**YY2 – Transcription factor YY2 in Homo sapiens**

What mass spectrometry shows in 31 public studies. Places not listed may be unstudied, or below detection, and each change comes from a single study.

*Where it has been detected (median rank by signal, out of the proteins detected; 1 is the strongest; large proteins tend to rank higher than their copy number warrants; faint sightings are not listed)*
mobilized peripheral blood CD34+ cells; #1700 of 8300 (1 study)
EBC-1 cells; #1700 of 7100 (1 study)
leukemic stem/progenitor cells; #1800 of 7800 (1 study)
colon organoids; #1800 of 6800 (1 study)
parietal cortex; #2100 of 3700 (1 study)
EA.hy926 cells; #3200 of 7900 (2 studies, 2200 to 4300)
A2780 cells; #3400 of 7300 (1 study)
prostate cancer cells; #3900 of 8400 (2 studies, 2900 to 4800)
cancer cell lines; #3600 of 7300 (1 study)
medulloblastoma; #3900 of 8200 (1 study)
medulloblastoma tumor; #3900 of 8300 (1 study)
embryonic stem cells; #3800 of 7200 (1 study)
D283 Med cells; #4400 of 9600 (1 study)
TEX cells; #3900 of 6800 (1 study)
HEK293T cells; #4100 of 7100 (3 studies, 2200 to 6100)
OCI-Ly1 cells; #4600 of 7900 (1 study)
MCF7 cells; #3900 of 5900 (1 study)
NCI-H929 cells; #4800 of 8500 (1 study)
Jurkat cells; #4600 of 7400 (2 studies, 2900 to 6400)
JJN-3 cells; #5000 of 8400 (1 study)
U2OS cells; #6000 of 8700 (1 study)
Merkel cell carcinoma xenograft tumor (Homo sapiens with Mus musculus); #6700 of 11000 (1 study)

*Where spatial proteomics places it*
nucleosol; HCC827 cells, MCF7 cells, NCI-H322 cells
nucleus; NCI-H2009 cells

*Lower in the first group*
MG132 vs DMSO in complete medium [human HEK293T cells]: 1.6× (n=4)
palbociclib (7 days) vs DMSO, in serum-containing medium [human MDA-MB-231 breast cancer cells]: 1.4× (n=2)
palbociclib (7 days) vs DMSO, serum-free medium for the last 24 h [human MDA-MB-231 breast cancer cells]: 1.4× (n=3)

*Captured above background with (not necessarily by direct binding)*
p62 pull-down vs IgG control, untreated cells [anti-p62 immunoprecipitates from human A549 cells vs IgG control immunoprecipitates from human A549 cells]: quantified only in p62 IP untreated (n=4)
unmodified AMANZI A RNA pull-down vs sense control RNA pull-down [RNA pull-downs from nuclear extract of human cultured cells]: quantified only in AMANZI A unmodified (n=3)
AMANZI G RNA pull-down vs sense control RNA pull-down [RNA pull-downs from nuclear extract of human cultured cells]: quantified only in AMANZI G (n=3)
BirA*-ARGLU1 pull-down vs BirA* alone, both vehicle-treated [BioID streptavidin pull-downs of BirA*-ARGLU1 from human Flp-In T-REx 293 cells vs streptavidin pull-downs of BirA* control from human Flp-In T-REx 293 cells]: quantified only in ARGLU1 vehicle (n=2)
BirA*-GR pull-down vs BirA* alone, both with dexamethasone [BioID streptavidin pull-downs of BirA*-GR from human Flp-In T-REx 293 cells vs streptavidin pull-downs of BirA* control from human Flp-In T-REx 293 cells]: quantified only in GR Dex (n=2)
EHMT2-BirA*Flag pull-down vs BirA*Flag alone [streptavidin pull-downs from human HEK293 cells]: quantified only in EHMT2 BioID (n=3)